Effect of brief EGF stimulation on HA-PEAK3 binding partners in human MCF-10A cells

PEAK3 is a pseudokinase scaffold that binds adaptors such as GRB2, CRK and ASAP1, partly through a phosphorylated tyrosine near its N-terminus. Unusually, the study found that EGF lowers phosphorylation of this tyrosine (Y24), through the phosphatase PTPN12, rather than raising it. MCF-10A breast epithelial cells expressing HA-tagged PEAK3 were starved of EGF overnight and then either left unstimulated or treated with 50 ng/ml EGF for 5 minutes. PEAK3 complexes were isolated with anti-HA beads to see which partners change with acute growth factor signalling.

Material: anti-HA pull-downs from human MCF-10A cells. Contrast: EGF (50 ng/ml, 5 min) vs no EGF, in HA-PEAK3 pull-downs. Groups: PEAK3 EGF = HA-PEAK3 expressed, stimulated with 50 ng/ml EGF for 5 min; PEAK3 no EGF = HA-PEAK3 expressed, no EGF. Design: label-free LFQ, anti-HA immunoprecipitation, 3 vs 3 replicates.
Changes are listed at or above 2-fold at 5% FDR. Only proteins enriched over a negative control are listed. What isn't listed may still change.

Of 593 proteins compared, 1 was higher and 1 lower in “PEAK3 EGF” than in “PEAK3 no EGF”.

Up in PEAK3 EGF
Gene	Description	Fold change	Replicates agreeing
CBL	E3 ubiquitin-protein ligase CBL	42×	3/3

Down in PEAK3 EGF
Gene	Name	Fold change	Replicates agreeing
ASAP2	Arf-GAP with SH3 domain, ANK repeat and PH domain-containing protein 2	2.3×	3/3

The E3 ubiquitin ligase CBL is strongly recruited to PEAK3 within minutes of EGF exposure, while ASAP2 binding drops modestly. CBL is well known to be recruited to the activated EGF receptor, which it ubiquitinates for downregulation.